Ear skin lipids of Jak1 gain-of-function (Spade) versus wild-type mice at 8 weeks

Spade mice have a point mutation that hyperactivates the kinase Jak1 and develop atopic-like Th2 dermatitis. Around 8 weeks the ears begin to redden and scale, and the epidermis thickens. Whole ears from Spade and age-matched wild-type mice were profiled by untargeted reversed-phase LC-MS/MS in positive ion mode.

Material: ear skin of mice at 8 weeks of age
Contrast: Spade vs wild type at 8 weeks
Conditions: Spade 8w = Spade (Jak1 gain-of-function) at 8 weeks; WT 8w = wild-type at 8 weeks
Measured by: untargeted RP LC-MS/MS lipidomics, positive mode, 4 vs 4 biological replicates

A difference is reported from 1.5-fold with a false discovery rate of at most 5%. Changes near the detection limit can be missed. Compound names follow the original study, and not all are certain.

Of 348 compounds tested, 17 were higher and 36 lower in “Spade 8w” than in “WT 8w”.

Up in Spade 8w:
metabolite,factor,same_direction_in,q
PC P-38:3,3-fold,4/4,0.03
DG 42:0,2.6-fold,4/4,0.001
LPC 22:0,2.4-fold,4/4,0.0006
LPC 20:0,2.3-fold,4/4,0.004
PC 39:2,2.2-fold,4/4,0.001
PC 22:0_18:2,2.1-fold,4/4,0.001
LPC 23:0,1.9-fold,4/4,0.001
PC P-40:4,1.9-fold,4/4,0.03
PE 40:1,1.9-fold,4/4,0.02
LPC 18:2,1.8-fold,4/4,0.03
PC 23:0_18:2,1.7-fold,4/4,0.007
PC 20:0_18:2,1.7-fold,4/4,0.004
LPC 22:6,1.6-fold,4/4,0.05
PC 38:4,1.6-fold,4/4,0.03
PC 18:2_24:2,1.6-fold,4/4,0.03
PC 24:0_18:2,1.6-fold,4/4,0.01
LPC 24:1,1.5-fold,4/4,0.03

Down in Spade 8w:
name,factor,same_direction_in,q
CE 17:1,22-fold,2/2,0.004
CE 16:1,11-fold,3/3,0.007
CE 18:1,4.3-fold,4/4,0.0006
TG 18:2_22:6_22:6,2.4-fold,4/4,0.02
TG 17:1_18:1_20:4,2.4-fold,4/4,0.03
TG 16:1_20:5_22:6,2.1-fold,4/4,0.03
TG 16:0_18:2_22:6,2.1-fold,4/4,0.05
TG 18:2_18:3_22:6,2.1-fold,4/4,0.04
TG 18:1_18:2_22:6,2-fold,4/4,0.02
TG 18:2_18:2_22:6,1.9-fold,4/4,0.03
TG 16:0_16:1_22:6,1.8-fold,4/4,0.05
CAR 20:1,1.8-fold,4/4,0.01
TG 16:1_18:2_22:6,1.8-fold,4/4,0.03
TG 16:1_18:3_22:6,1.8-fold,4/4,0.05
TG 18:1_20:1_22:5,1.8-fold,4/4,0.04
TG 16:0_18:1_22:5,1.8-fold,4/4,0.03
TG 14:0_18:3_22:6,1.7-fold,4/4,0.03
TG 17:1_18:2_22:6,1.7-fold,4/4,0.009
TG 18:1_18:2_20:4,1.7-fold,4/4,0.02
TG 18:1_18:1_22:6,1.7-fold,4/4,0.04
TG 16:1_18:1_22:6,1.7-fold,4/4,0.04
TG 16:1_16:1_22:6,1.7-fold,4/4,0.03
TG 18:1_18:1_22:5,1.6-fold,4/4,0.05
TG 17:1_17:2_19:2,1.6-fold,4/4,0.03
TG 17:1_18:1_18:2,1.6-fold,4/4,0.03
TG 16:1_16:1_18:1,1.6-fold,4/4,0.01
TG 18:1_18:1_18:1,1.6-fold,4/4,0.05
TG 16:0_18:1_18:2,1.6-fold,4/4,0.02
TG 16:1_18:2_18:3,1.6-fold,4/4,0.03
TG 16:1_17:1_18:2,1.6-fold,4/4,0.04
TG 48:3,1.6-fold,4/4,0.01
TG 18:1_18:2_20:3,1.5-fold,4/4,0.04
TG 16:0_16:1_18:1,1.5-fold,4/4,0.02
TG 16:0_16:1_16:1,1.5-fold,4/4,0.01
SM 43:1;O2,1.5-fold,4/4,0.03
TG 16:0_18:1_18:1,1.5-fold,4/4,0.05

Cholesteryl esters with monounsaturated chains (CE 17:1, CE 16:1, CE 18:1) fall sharply, together with many triacylglycerols, especially those carrying 22:6 or 22:5. Lysophosphatidylcholines and phosphatidylcholines with saturated 20:0 to 24:0 chains rise, as do a few ether-linked PCs. Because whole ears were analysed, part of the decrease in storage lipids may reflect a changed tissue make-up, such as a thicker epidermis and inflammatory infiltrate, rather than altered metabolism within each cell.